# Znf451 E3 SUMO-protein ligase ZNF451 in Mus musculus

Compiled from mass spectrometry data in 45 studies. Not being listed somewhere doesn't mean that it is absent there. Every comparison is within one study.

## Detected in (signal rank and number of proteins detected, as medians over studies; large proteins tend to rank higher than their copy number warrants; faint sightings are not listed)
MH22a cells; rank 2000 of 6300 (1 study)
late 1-cell embryo; rank 2600 of 5200 (2 studies, 2400 to 2700)
mini-oocytes; rank 2800 of 6000 (1 study)
spermatocytes; rank 3400 of 7000 (1 study)
testis; rank 4100 of 9600 (2 studies, 2400 to 5700)
B cells; rank 3700 of 7500 (1 study)
retinal progenitor cells; rank 3000 of 4700 (1 study)
lymph node T cells; rank 3600 of 7000 (1 study)
embryonic stem cells; rank 3700 of 7200 (7 studies, 2300 to 4100)
immortalized bone marrow-derived macrophages; rank 3200 of 5100 (1 study)
CGR8 cells; rank 3500 of 6000 (1 study)
spermatogonia; rank 3900 of 7300 (1 study)
blood progenitor cells; rank 4300 of 8300 (1 study)
CD4+ T cells; rank 4100 of 7100 (1 study)
Th17 cells; rank 3900 of 6000 (1 study)
embryonic fibroblasts; rank 4500 of 7700 (2 studies, 3500 to 5400)
pluripotent stem cells; rank 4400 of 7000 (1 study)
NSC-34 cells; rank 4200 of 6300 (1 study)
Th2 cells; rank 4400 of 7100 (1 study)
microglia; rank 4500 of 7400 (3 studies, 4100 to 6300)
somites; rank 4700 of 7800 (1 study)
adipose tissue; rank 4300 of 6500 (1 study)
muscle stem cells; rank 4500 of 6900 (1 study)
anterior presomitic mesoderm; rank 4900 of 7800 (1 study)
MutuDC cells; rank 4400 of 6400 (1 study)
posterior presomitic mesoderm; rank 4900 of 7800 (1 study)
spinal cord macrophages; rank 5200 of 8400 (1 study)
B16-F10 cells; rank 5100 of 7400 (1 study)
IMG microglial cells; rank 5400 of 8300 (1 study)

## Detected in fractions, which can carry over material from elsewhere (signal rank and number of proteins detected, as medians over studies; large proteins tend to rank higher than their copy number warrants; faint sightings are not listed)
embryonic stem cells, nucleus; rank 860 of 3100 (1 study)
embryonic stem cells, chromatin; rank 1900 of 7900 (1 study)

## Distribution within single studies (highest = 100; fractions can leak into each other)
late 1-cell embryo 100, MII oocytes 70, late 2-cell embryo 61, blastocyst 56, down to morula 34

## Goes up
mouse E14Tg2a embryonic stem cells | CHIR99021 only (PD0325901 withdrawn) for 1 day vs 2iL | 1.8-fold (n=3)
mouse E14Tg2a embryonic stem cells | CHIR99021 only (PD0325901 withdrawn) for 3 days vs 2iL | 2-fold (n=3)
oocyte-like cells (mini-oocytes) induced in culture from mouse embryonic stem cells vs fully grown oocytes collected from ovaries of mice | 4F mini-oocytes (day 21) vs in vivo fully grown oocytes | 2.2-fold (n=3)
oocyte-like cells (mini-oocytes) induced in culture from mouse embryonic stem cells vs fully grown oocytes collected from ovaries of mice | 8F mini-oocytes (day 21) vs in vivo fully grown oocytes | 1.7-fold (n=3)

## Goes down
B cells purified from lymph nodes of adult C57BL/6 mice | anti-CD40 (40 h) vs naive | 3.8-fold (n=3)
B cells purified from lymph nodes of adult C57BL/6 mice | anti-CD40 + IL-4 (40 h) vs naive | 1.6-fold (n=3)
B cells purified from lymph nodes of adult C57BL/6 mice | anti-IgM + anti-CD40 (40 h) vs naive | 2.9-fold (n=3)
mouse EPP2 pancreatic cancer cells with doxycycline-induced Cas9 | 50 nM rapamycin (40 h) vs DMSO in Elp3 knockout cells | 1.7-fold (n=5)
mouse embryonic stem cell-derived gastruloids | 72 h vs 0 h | 1.7-fold (n=3)
mouse embryonic stem cell-derived gastruloids | 120 h vs 0 h | 2-fold (n=3)
mouse embryonic stem cell-derived gastruloids | 96 h vs 0 h | 1.5-fold (n=3)
mouse oocytes and preimplantation embryos | late 2-cell embryo vs late 1-cell embryo | 1.7-fold (n=3)
cultured primary mouse mast cells | IL-4 vs untreated | 2-fold (n=4)
cultured primary mouse mast cells | IgE and IL-4 vs untreated | 2.3-fold (n=4)

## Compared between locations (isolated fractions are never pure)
mouse neural stem cells | nucleus vs whole cell input | 3.5-fold higher (n=4)

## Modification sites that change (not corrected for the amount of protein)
S1032 phosphorylation (Q8C0P7): mouse Ba/F3 pro-B cells expressing JAK2 V617F | MEK inhibitor vs DMSO | quantified only in MEK inhibitor (n=4)
S1032 phosphorylation (Q8C0P7): mouse Ba/F3 pro-B cells expressing JAK2 V617F | Ybx1 shRNA knockdown vs non-targeting shRNA | 1.5-fold lower (n=4)